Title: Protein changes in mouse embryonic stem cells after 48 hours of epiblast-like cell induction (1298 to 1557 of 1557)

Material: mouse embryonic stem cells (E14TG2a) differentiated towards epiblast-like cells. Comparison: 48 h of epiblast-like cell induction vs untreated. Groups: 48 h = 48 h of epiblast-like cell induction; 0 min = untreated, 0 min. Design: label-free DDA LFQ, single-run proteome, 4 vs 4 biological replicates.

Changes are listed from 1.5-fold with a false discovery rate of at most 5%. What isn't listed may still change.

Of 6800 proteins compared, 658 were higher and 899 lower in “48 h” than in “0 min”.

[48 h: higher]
- Map3k4 (Mitogen-activated protein kinase kinase kinase 4)  1.5x, 4/4 agree
- Thg1l (Probable tRNA(His) guanylyltransferase)  1.5x, 4/4 agree
- Rrn3 (RNA polymerase I-specific transcription initiation factor RRN3)  1.5x, 4/4 agree
- Jmjd6 (Bifunctional arginine demethylase and lysyl-hydroxylase JMJD6)  1.5x, 4/4 agree
- Fis1 (Mitochondrial fission 1 protein)  1.5x, 4/4 agree
- Hip1 (Huntingtin-interacting protein 1)  1.5x, 4/4 agree
- Ccdc6 (Coiled-coil domain-containing protein 6)  1.5x, 4/4 agree
- Tjp1 (Tight junction protein 1)  1.5x, 4/4 agree
- Etf1 (Eukaryotic peptide chain release factor subunit 1)  1.5x, 4/4 agree
- Plxna1 (Plexin-A1)  1.5x, 4/4 agree
- Pa2g4 (Proliferation-associated protein 2G4)  1.5x, 4/4 agree
- Gnai3 (Guanine nucleotide-binding protein G(i) subunit alpha-3)  1.5x, 4/4 agree
- Akap8l (A-kinase anchor protein 8-like)  1.5x, 4/4 agree
- Nudt5 (ADP-sugar pyrophosphatase)  1.5x, 4/4 agree
- Sigmar1 (Sigma non-opioid intracellular receptor 1)  1.5x, 4/4 agree

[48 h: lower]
- Q5EBG8 (Uncharacterized protein C1orf50 homolog)  1.8x, 4/4 agree
- Gdpgp1 (GDP-D-glucose phosphorylase 1)  1.8x, 4/4 agree
- Cast (Calpastatin)  1.8x, 4/4 agree
- Numb (Protein numb homolog)  1.8x, 4/4 agree
- Grhpr (Glyoxylate reductase/hydroxypyruvate reductase)  1.8x, 4/4 agree
- Enox2 (Ecto-NOX disulfide-thiol exchanger 2)  1.8x, 3/3 agree
- Slc1a5 (Neutral amino acid transporter B(0))  1.8x, 4/4 agree
- Dennd10 (DENN domain-containing protein 10)  1.7x, 4/4 agree
- Gca (Grancalcin)  1.7x, 4/4 agree
- Myo1b (Unconventional myosin-Ib)  1.7x, 4/4 agree
- Erich1 (Glutamate rich 1)  1.7x, 4/4 agree
- 1700013H16Rik (RIKEN cDNA 1700013H16 gene)  1.7x, 3/3 agree
- Vwa8 (von Willebrand factor A domain-containing protein 8)  1.7x, 4/4 agree
- Slc25a4 (ADP/ATP translocase 1)  1.7x, 4/4 agree
- Wbp2 (WW domain-binding protein 2)  1.7x, 4/4 agree
- Triap1 (TP53-regulated inhibitor of apoptosis 1)  1.7x, 4/4 agree
- Tst (Thiosulfate sulfurtransferase)  1.7x, 4/4 agree
- Kdm5b (Lysine-specific demethylase 5B)  1.7x, 4/4 agree
- Anp32a (Acidic leucine-rich nuclear phosphoprotein 32 family member A)  1.7x, 4/4 agree
- Adck1 (AarF domain-containing protein kinase 1)  1.7x, 4/4 agree
- Ldhb (L-lactate dehydrogenase B chain)  1.7x, 4/4 agree
- Tom1l1 (TOM1-like protein 1)  1.7x, 4/4 agree
- Acyp1 (Acylphosphatase-1)  1.7x, 4/4 agree
- Acap2 (Arf-GAP with coiled-coil, ANK repeat and PH domain-containing protein 2)  1.7x, 4/4 agree
- Cdc45 (Cell division control protein 45 homolog)  1.7x, 4/4 agree
- Fcho2 (F-BAR domain only protein 2)  1.7x, 4/4 agree
- Ivd (Isovaleryl-CoA dehydrogenase, mitochondrial)  1.7x, 4/4 agree
- Dr1 (Protein Dr1)  1.7x, 4/4 agree
- Arvcf (Splicing regulator ARVCF)  1.7x, 4/4 agree
- Gpatch2 (G patch domain-containing protein 2)  1.7x, 3/3 agree
- Erp44 (Endoplasmic reticulum resident protein 44)  1.7x, 4/4 agree
- Nfu1 (NFU1 iron-sulfur cluster scaffold homolog, mitochondrial)  1.7x, 4/4 agree
- Spart (Spartin)  1.7x, 4/4 agree
- Nup210 (Nuclear pore membrane glycoprotein 210)  1.7x, 4/4 agree
- Tsen2 (tRNA-splicing endonuclease subunit Sen2)  1.7x, 4/4 agree
- Ncstn (Nicastrin)  1.7x, 4/4 agree
- Lemd2 (LEM domain-containing protein 2)  1.7x, 4/4 agree
- Bin2 (Bridging integrator 2)  1.7x, 4/4 agree
- Slk (STE20-like serine/threonine-protein kinase)  1.7x, 4/4 agree
- Rcor1 (REST corepressor 1)  1.7x, 4/4 agree
- Hspb1 (Heat shock protein beta-1)  1.7x, 4/4 agree
- Fah (Fumarylacetoacetase)  1.7x, 4/4 agree
- Ccny (Cyclin-Y)  1.7x, 4/4 agree
- Mcam (Cell surface glycoprotein MUC18)  1.7x, 4/4 agree
- Triml2 (Tripartite motif family-like 2)  1.7x, 4/4 agree
- Brf2 (Transcription factor IIIB 50 kDa subunit)  1.7x, 3/3 agree
- Nt5c (5'(3')-deoxyribonucleotidase, cytosolic type)  1.7x, 4/4 agree
- Zbtb34 (Zinc finger and BTB domain containing 34)  1.7x, 3/3 agree
- Mrps21 (Small ribosomal subunit protein bS21m)  1.7x, 4/4 agree
- Synj1 (Synaptojanin-1)  1.7x, 2/2 agree
- Serpinh1 (Serpin H1)  1.7x, 4/4 agree
- Grcc10 (Protein C10)  1.7x, 4/4 agree
- Palm (Paralemmin-1)  1.7x, 3/3 agree
- Sirt2 (NAD-dependent protein deacetylase sirtuin-2)  1.7x, 4/4 agree
- Ogfod3 (2-oxoglutarate and iron-dependent oxygenase domain-containing protein 3)  1.7x, 4/4 agree
- Sun1 (SUN domain-containing protein 1)  1.7x, 4/4 agree
- Abcd3 (ATP-binding cassette sub-family D member 3)  1.7x, 4/4 agree
- FRRS1 (Ferric-chelate reductase 1)  1.7x, 4/4 agree
- Coro1b (Coronin-1B)  1.7x, 4/4 agree
- Usp48 (Ubiquitin carboxyl-terminal hydrolase 48)  1.7x, 4/4 agree
- Enoph1 (Enolase-phosphatase E1)  1.7x, 4/4 agree
- Pick1 (Galectin)  1.7x, 4/4 agree
- Mageb16 (Melanoma-associated antigen B16)  1.7x, 4/4 agree
- Pccb (Propionyl-CoA carboxylase beta chain, mitochondrial)  1.7x, 4/4 agree
- Rnh1 (Ribonuclease inhibitor)  1.7x, 4/4 agree
- Aup1 (Lipid droplet-regulating VLDL assembly factor AUP1)  1.7x, 4/4 agree
- Fto (Alpha-ketoglutarate-dependent dioxygenase FTO)  1.7x, 4/4 agree
- Vrk2 (Serine/threonine-protein kinase VRK2)  1.7x, 3/3 agree
- Gphn (Gephyrin)  1.7x, 4/4 agree
- Golph3l (Golgi phosphoprotein 3-like)  1.7x, 4/4 agree
- Arfgap3 (ADP-ribosylation factor GTPase-activating protein 3)  1.7x, 4/4 agree
- Map2k3 (Dual specificity mitogen-activated protein kinase kinase 3)  1.7x, 4/4 agree
- Bcas3 (BCAS3 microtubule associated cell migration factor)  1.7x, 4/4 agree
- Bpnt2 (Golgi-resident adenosine 3',5'-bisphosphate 3'-phosphatase)  1.7x, 4/4 agree
- Atp6v1c1 (V-type proton ATPase subunit C 1)  1.7x, 4/4 agree
- Rnaseh2a (Ribonuclease H2 subunit A)  1.7x, 4/4 agree
- Cept1 (Choline/ethanolaminephosphotransferase 1)  1.7x, 4/4 agree
- Isca2 (Iron-sulfur cluster assembly 2 homolog, mitochondrial)  1.7x, 4/4 agree
- Ufl1 (E3 UFM1-protein ligase 1)  1.7x, 4/4 agree
- Gnb2 (Guanine nucleotide-binding protein G(I)/G(S)/G(T) subunit beta-2)  1.7x, 4/4 agree
- Gpaa1 (GPI-anchor transamidase component GPAA1)  1.7x, 4/4 agree
- Pgm1 (Phosphoglucomutase-1)  1.7x, 4/4 agree
- Colgalt1 (Procollagen galactosyltransferase 1)  1.7x, 4/4 agree
- Arl3 (ADP-ribosylation factor-like protein 3)  1.7x, 4/4 agree
- Cbs (Cystathionine beta-synthase)  1.7x, 4/4 agree
- Snap29 (Synaptosomal-associated protein 29)  1.7x, 4/4 agree
- Znf654 (Zinc finger protein 654)  1.7x, 3/3 agree
- Wwtr1 (WW domain-containing transcription regulator protein 1)  1.7x, 3/3 agree
- H1f10 (H1 histone family, member X)  1.7x, 4/4 agree
- Abhd12 (Lysophosphatidylserine lipase ABHD12)  1.7x, 4/4 agree
- Itsn2 (Intersectin-2)  1.7x, 4/4 agree
- Rnaseh2b (Ribonuclease H2 subunit B)  1.7x, 4/4 agree
- Ercc2 (General transcription and DNA repair factor IIH helicase subunit XPD)  1.6x, 4/4 agree
- Rbsn (Rabenosyn-5)  1.6x, 4/4 agree
- Acad8 (Isobutyryl-CoA dehydrogenase, mitochondrial)  1.6x, 4/4 agree
- Uggt1 (UDP-glucose:glycoprotein glucosyltransferase 1)  1.6x, 4/4 agree
- Aplf (Aprataxin and PNK-like factor)  1.6x, 4/4 agree
- Cstb (Cystatin-B)  1.6x, 4/4 agree
- Alg2 (Alpha-1,3/1,6-mannosyltransferase ALG2)  1.6x, 4/4 agree
- Galk2 (N-acetylgalactosamine kinase)  1.6x, 4/4 agree
- Brd4 (Bromodomain-containing protein 4)  1.6x, 4/4 agree
- Ap3s2 (AP-3 complex subunit sigma-2)  1.6x, 4/4 agree
- Mpst (3-mercaptopyruvate sulfurtransferase)  1.6x, 4/4 agree
- Aff1 (AF4/FMR2 family member 1)  1.6x, 4/4 agree
- Rspry1 (RING finger and SPRY domain-containing protein 1)  1.6x, 4/4 agree
- Lnpep (Leucyl-cystinyl aminopeptidase)  1.6x, 4/4 agree
- Bet1l (BET1-like protein)  1.6x, 4/4 agree
- Flcn (Folliculin)  1.6x, 4/4 agree
- Ptpmt1 (Phosphatidylglycerophosphatase and protein-tyrosine phosphatase 1)  1.6x, 4/4 agree
- Sdhb (Succinate dehydrogenase [ubiquinone] iron-sulfur subunit, mitochondrial)  1.6x, 4/4 agree
- Pcif1 (mRNA (2'-O-methyladenosine-N(6)-)-methyltransferase)  1.6x, 4/4 agree
- Prkar2a (cAMP-dependent protein kinase type II-alpha regulatory subunit)  1.6x, 4/4 agree
- Lonp2 (Lon protease homolog 2, peroxisomal)  1.6x, 4/4 agree
- Szt2 (KICSTOR complex protein SZT2)  1.6x, 3/3 agree
- Tm9sf1 (Transmembrane 9 superfamily member 1)  1.6x, 4/4 agree
- Klhl9 (Kelch-like protein 9)  1.6x, 4/4 agree
- Igf2bp3 (Insulin-like growth factor 2 mRNA-binding protein 3)  1.6x, 4/4 agree
- Cnpy3 (Protein canopy homolog 3)  1.6x, 4/4 agree
- Gnpda2 (Glucosamine-6-phosphate deaminase 2)  1.6x, 4/4 agree
- Clic1 (Chloride intracellular channel protein 1)  1.6x, 4/4 agree
- Gstz1 (Maleylacetoacetate isomerase)  1.6x, 4/4 agree
- Rnaseh2c (Ribonuclease H2 subunit C)  1.6x, 4/4 agree
- Arpc5 (Actin-related protein 2/3 complex subunit 5)  1.6x, 4/4 agree
- Pgm3 (Phosphoacetylglucosamine mutase)  1.6x, 4/4 agree
- Gnpda1 (Glucosamine-6-phosphate deaminase 1)  1.6x, 4/4 agree
- Cyfip2 (Cytoplasmic FMR1-interacting protein 2)  1.6x, 4/4 agree
- Abhd10 (Palmitoyl-protein thioesterase ABHD10, mitochondrial)  1.6x, 4/4 agree
- Tmx3 (Protein disulfide-isomerase TMX3)  1.6x, 4/4 agree
- Mtf2 (Metal-response element-binding transcription factor 2)  1.6x, 4/4 agree
- Mesd (LRP chaperone MESD)  1.6x, 4/4 agree
- Snx2 (Sorting nexin-2)  1.6x, 4/4 agree
- Usp9x (Ubiquitin carboxyl-terminal hydrolase 9X)  1.6x, 4/4 agree
- Gipc1 (PDZ domain-containing protein GIPC1)  1.6x, 4/4 agree
- Gatd1 (Glutamine amidotransferase-like class 1 domain-containing protein 1)  1.6x, 4/4 agree
- Stt3a (Dolichyl-diphosphooligosaccharide--protein glycosyltransferase subunit STT3A)  1.6x, 4/4 agree
- Plbd2 (Putative phospholipase B-like 2)  1.6x, 4/4 agree
- Marf1 (Meiosis regulator and mRNA stability factor 1)  1.6x, 4/4 agree
- Mis18a (Protein Mis18-alpha)  1.6x, 4/4 agree
- Atp5f1c (ATP synthase F(1) complex subunit gamma, mitochondrial)  1.6x, 4/4 agree
- Coa7 (Cytochrome c oxidase assembly factor 7)  1.6x, 4/4 agree
- Dync1li2 (Cytoplasmic dynein 1 light intermediate chain 2)  1.6x, 4/4 agree
- Sap30 (Histone deacetylase complex subunit SAP30)  1.6x, 4/4 agree
- Slc2a1 (Solute carrier family 2, facilitated glucose transporter member 1)  1.6x, 4/4 agree
- Tcirg1 (V-type proton ATPase subunit a)  1.6x, 4/4 agree
- Cdk5rap3 (CDK5 regulatory subunit-associated protein 3)  1.6x, 4/4 agree
- Fez2 (Fasciculation and elongation protein zeta-2)  1.6x, 3/3 agree
- Tor1aip1 (Torsin-1A-interacting protein 1)  1.6x, 4/4 agree
- Aldh4a1 (Delta-1-pyrroline-5-carboxylate dehydrogenase, mitochondrial)  1.6x, 4/4 agree
- Pak4 (Serine/threonine-protein kinase PAK 4)  1.6x, 4/4 agree
- Brca1 (Breast cancer type 1 susceptibility protein homolog)  1.6x, 4/4 agree
- Acox1 (Peroxisomal acyl-coenzyme A oxidase 1)  1.6x, 4/4 agree
- Bak1 (Bcl-2 homologous antagonist/killer)  1.6x, 4/4 agree
- Dera (Deoxyribose-phosphate aldolase)  1.6x, 4/4 agree
- Rab18 (Ras-related protein Rab-18)  1.6x, 4/4 agree
- Plekhg3 (Pleckstrin homology domain-containing family G member 3)  1.6x, 4/4 agree
- Qki (KH domain-containing RNA-binding protein QKI)  1.6x, 4/4 agree
- N4bp2 (NEDD4-binding protein 2-like 2)  1.6x, 4/4 agree
- Sec14l1 (SEC14-like protein 1)  1.6x, 4/4 agree
- Apip (Methylthioribulose-1-phosphate dehydratase)  1.6x, 4/4 agree
- Dnm2 (Dynamin-2)  1.6x, 4/4 agree
- Zfp809 (Zinc finger protein 809)  1.6x, 3/3 agree
- Bid (BH3-interacting domain death agonist)  1.6x, 4/4 agree
- Ero1a (ERO1-like protein alpha)  1.6x, 4/4 agree
- Fibp (Acidic fibroblast growth factor intracellular-binding protein)  1.6x, 4/4 agree
- Ilk (Scaffold protein ILK)  1.6x, 4/4 agree
- Plpbp (Pyridoxal phosphate homeostasis protein)  1.6x, 4/4 agree
- Phf3 (PHD finger protein 3)  1.6x, 4/4 agree
- Tnip1 (TNFAIP3-interacting protein 1)  1.6x, 4/4 agree
- Fndc3a (Fibronectin type-III domain-containing protein 3A)  1.6x, 4/4 agree
- Got1 (Aspartate aminotransferase, cytoplasmic)  1.6x, 4/4 agree
- Map4k4 (non-specific serine/threonine protein kinase)  1.6x, 4/4 agree
- Hacd3 (Very-long-chain (3R)-3-hydroxyacyl-CoA dehydratase 3)  1.6x, 4/4 agree
- Dnpep (Aspartyl aminopeptidase)  1.6x, 4/4 agree
- Tpmt (Thiopurine S-methyltransferase)  1.6x, 4/4 agree
- Phf8 (Histone lysine demethylase PHF8)  1.6x, 4/4 agree
- Tor1aip2 (Torsin-1A-interacting protein 2)  1.6x, 4/4 agree
- Slc9a1 (Sodium/hydrogen exchanger 1)  1.6x, 4/4 agree
- Alkbh5 (RNA demethylase ALKBH5)  1.6x, 4/4 agree
- Zfp975 (Predicted gene, EG434179)  1.6x, 4/4 agree
- Src (Proto-oncogene tyrosine-protein kinase Src)  1.6x, 4/4 agree
- Zc3hav1l (Zinc finger CCCH-type antiviral protein 1-like)  1.6x, 4/4 agree
- Gdi1 (Rab GDP dissociation inhibitor alpha)  1.6x, 4/4 agree
- Rock1 (Rho-associated protein kinase 1)  1.6x, 4/4 agree
- Scfd1 (Sec1 family domain-containing protein 1)  1.6x, 4/4 agree
- Vps51 (Vacuolar protein sorting-associated protein 51 homolog)  1.6x, 4/4 agree
- Gstm2 (Glutathione S-transferase Mu 2)  1.6x, 4/4 agree
- Utrn (Utrophin)  1.6x, 4/4 agree
- Rpe (Ribulose-phosphate 3-epimerase)  1.6x, 4/4 agree
- Bckdhb (2-oxoisovalerate dehydrogenase subunit beta, mitochondrial)  1.6x, 4/4 agree
- Aco2 (Aconitate hydratase, mitochondrial)  1.6x, 4/4 agree
- Itga5 (Integrin alpha-5)  1.6x, 4/4 agree
- Impa1 (Inositol monophosphatase 1)  1.5x, 4/4 agree
- Xpnpep1 (Xaa-Pro aminopeptidase 1)  1.5x, 4/4 agree
- Pbx2 (Pre-B-cell leukemia transcription factor 2)  1.5x, 4/4 agree
- Nsmce3 (Non-structural maintenance of chromosomes element 3 homolog)  1.5x, 4/4 agree
- Ppp1r21 (Protein phosphatase 1 regulatory subunit 21)  1.5x, 4/4 agree
- Wdr5 (WD repeat-containing protein 5)  1.5x, 4/4 agree
- Rabac1 (Prenylated Rab acceptor protein 1)  1.5x, 3/3 agree
- Ube4a (Ubiquitin conjugation factor E4 A)  1.5x, 4/4 agree
- Ndufs4 (NADH dehydrogenase [ubiquinone] iron-sulfur protein 4, mitochondrial)  1.5x, 4/4 agree
- Igf2bp2 (Insulin-like growth factor 2 mRNA-binding protein 2)  1.5x, 4/4 agree
- Cdkal1 (Threonylcarbamoyladenosine tRNA methylthiotransferase)  1.5x, 4/4 agree
- Hk2 (Hexokinase-2)  1.5x, 4/4 agree
- Eps15l1 (Epidermal growth factor receptor substrate 15-like 1)  1.5x, 4/4 agree
- Atp6v1g1 (V-type proton ATPase subunit G 1)  1.5x, 4/4 agree
- Mccc1 (Methylcrotonoyl-CoA carboxylase subunit alpha, mitochondrial)  1.5x, 4/4 agree
- Lzic (Protein LZIC)  1.5x, 4/4 agree
- Trip11 (Thyroid hormone receptor interactor 11)  1.5x, 4/4 agree
- Tmem43 (Transmembrane protein 43)  1.5x, 4/4 agree
- Rabif (Guanine nucleotide exchange factor MSS4)  1.5x, 4/4 agree
- Arhgef18 (Rho guanine nucleotide exchange factor 18)  1.5x, 4/4 agree
- Necap1 (Adaptin ear-binding coat-associated protein 1)  1.5x, 4/4 agree
- Tm9sf4 (Transmembrane 9 superfamily member 4)  1.5x, 4/4 agree
- Ptcd1 (Pentatricopeptide repeat-containing protein 1, mitochondrial)  1.5x, 4/4 agree
- Fnbp1 (Formin-binding protein 1)  1.5x, 4/4 agree
- Lasp1 (LIM and SH3 domain protein 1)  1.5x, 4/4 agree
- Lamp1 (Lysosome-associated membrane glycoprotein 1)  1.5x, 4/4 agree
- Bag5 (BAG family molecular chaperone regulator 5)  1.5x, 4/4 agree
- Cog2 (Conserved oligomeric Golgi complex subunit 2)  1.5x, 4/4 agree
- Maged1 (Melanoma-associated antigen D1)  1.5x, 4/4 agree
- Vps4a (Vacuolar protein sorting-associated protein 4A)  1.5x, 4/4 agree
- Gpam (Glycerol-3-phosphate acyltransferase 1, mitochondrial)  1.5x, 4/4 agree
- Mfn1 (Mitofusin-1)  1.5x, 4/4 agree
- Hps5 (BLOC-2 complex member HPS5)  1.5x, 4/4 agree
- Abl1 (Tyrosine-protein kinase ABL1)  1.5x, 4/4 agree
- Acp6 (Lysophosphatidic acid phosphatase type 6)  1.5x, 4/4 agree
- Gstm1 (Glutathione S-transferase Mu 1)  1.5x, 4/4 agree
- Stx5 (Syntaxin-5)  1.5x, 4/4 agree
- Bckdha (2-oxoisovalerate dehydrogenase subunit alpha, mitochondrial)  1.5x, 4/4 agree
- Ccs (Copper chaperone for superoxide dismutase)  1.5x, 4/4 agree
- Rchy1 (RING finger and CHY zinc finger domain-containing protein 1)  1.5x, 4/4 agree
- Baz2a (Bromodomain adjacent to zinc finger domain protein 2A)  1.5x, 4/4 agree
- Vps52 (Vacuolar protein sorting-associated protein 52 homolog)  1.5x, 4/4 agree
- Bclaf3 (BCLAF1 and THRAP3 family member 3)  1.5x, 4/4 agree
- Sco1 (Protein SCO1 homolog, mitochondrial)  1.5x, 4/4 agree
- Pycard (Apoptosis-associated speck-like protein containing a CARD)  1.5x, 4/4 agree
- Arfgef2 (Brefeldin A-inhibited guanine nucleotide-exchange protein 2)  1.5x, 4/4 agree
- Bcap31 (B-cell receptor-associated protein 31)  1.5x, 4/4 agree
- Comt (Catechol O-methyltransferase)  1.5x, 4/4 agree
- Slc25a1 (Tricarboxylate transport protein, mitochondrial)  1.5x, 4/4 agree
- Cyfip1 (Cytoplasmic FMR1-interacting protein 1)  1.5x, 4/4 agree
- Abitram (Protein Abitram)  1.5x, 4/4 agree
- Phpt1 (14 kDa phosphohistidine phosphatase)  1.5x, 4/4 agree
- Ttc39b (Tetratricopeptide repeat protein 39B)  1.5x, 4/4 agree
- Ublcp1 (Ubiquitin-like domain-containing CTD phosphatase 1)  1.5x, 4/4 agree